# Homo sapiens Claudin-2 (CLDN2)

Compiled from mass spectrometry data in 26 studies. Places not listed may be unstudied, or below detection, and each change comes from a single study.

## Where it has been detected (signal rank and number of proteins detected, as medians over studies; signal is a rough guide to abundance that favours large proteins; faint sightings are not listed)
  jejunal enteroids: #360 of 6700 (1 study)
  colon organoids: #2600 of 7500 (1 study)
  SW1463 cells: #3100 of 8600 (1 study)
  enteroids: #3100 of 6300 (1 study)
  patient-derived tumoroids: #3400 of 6600 (1 study)
  DLD-1 cells: #4500 of 9300 (2 studies, 3900 to 5200)
  RCC4 cells: #3800 of 6300 (1 study)
  A549 cells: #4300 of 7400 (7 studies, 1300 to 5600)
  kidney cortex: #4000 of 6200 (1 study)

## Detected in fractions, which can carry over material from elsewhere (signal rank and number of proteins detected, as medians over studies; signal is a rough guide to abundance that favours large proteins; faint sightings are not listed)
  amniotic fluid, extracellular vesicles: #140 of 3400 (1 study)
  A549 cells, early endosomes (Homo sapiens with Influenza A virus): #1700 of 7400 (1 study)

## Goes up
  gefitinib-resistant HCC827/GR vs parental HCC827 — human HCC827 lung adenocarcinoma cells — quantified only in GR resistant (n=3)
  10 mM FAC vs untreated — human Huh7 hepatoma cells — 1.8× (n=4)
  10 mM FAC with copper vs untreated — human Huh7 hepatoma cells — 1.8× (n=4)

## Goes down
  influenza A virus infection (18 h) vs mock — human A549 cells — 2× (n=3)
  SARS-CoV-2 infection (24 h) vs uninfected — human A549-ACE2 cells — 1.4× (n=2)
  term vs second trimester gestation — extracellular vesicles isolated from human amniotic fluid — 8.2× (n=6)
  differentiated cells vs stem cells — differentiated epithelial cells of human colon organoids grown in vitro vs stem cells of human colon organoids grown in vitro — 5.8× (n=3)
  basal-out suspension culture vs Matrigel culture, both in differentiation medium for 6 days — human jejunal enteroids derived from adult stem cells — 6.6× (n=4)
  apical-out suspension culture vs Matrigel culture, both in differentiation medium for 6 days — human jejunal enteroids derived from adult stem cells — 50× (n=4)

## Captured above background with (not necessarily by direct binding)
  x-alk-IAA probe with UV vs without UV — neutravidin pull-downs of clicked probe-labeled proteins from human epithelial cancer cells — quantified only in x-alk-IAA UV (n=4)
  claudin 2 pull-down vs GFP alone — anti-GFP pull-downs from MDCK-C7 cells expressing tagged human claudins or GFP — 270× (n=4)

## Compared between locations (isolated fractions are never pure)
  ductal organoids vs exocrine tissue — Homo sapiens — quantified only in Ductal organoids (n=2)

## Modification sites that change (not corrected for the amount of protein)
  Y194 phosphotyrosine (P57739): ETC-159 (56 h) vs vehicle — orthotopic xenograft tumours of human HPAF-II pancreatic cancer cells in NSG mice — 3.4× lower (n=5)
  Y198 phosphotyrosine (P57739): ETC-159 (56 h) vs vehicle — orthotopic xenograft tumours of human HPAF-II pancreatic cancer cells in NSG mice — 2.4× lower (n=5)